# Nrf1_DNA-bind domain-containing protein (IBR) in Gallus gallus

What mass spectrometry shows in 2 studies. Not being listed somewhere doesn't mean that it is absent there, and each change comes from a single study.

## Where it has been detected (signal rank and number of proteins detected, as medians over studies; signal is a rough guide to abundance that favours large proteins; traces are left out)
  chondrogenic micromass culture — rank 1100 of 5900 (1 study)
  bursa of Fabricius (Gallus gallus with Reticuloendotheliosis virus) — rank 2100 of 5600 (1 study)

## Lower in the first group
  day 15 vs day 1 of chondrogenic culture [chondrogenic micromass cultures from chicken embryonic limb bud chondroprogenitor cells]: 3.6× (n=3)
  day 6 vs day 1 of chondrogenic culture [chondrogenic micromass cultures from chicken embryonic limb bud chondroprogenitor cells]: 5.1× (n=3)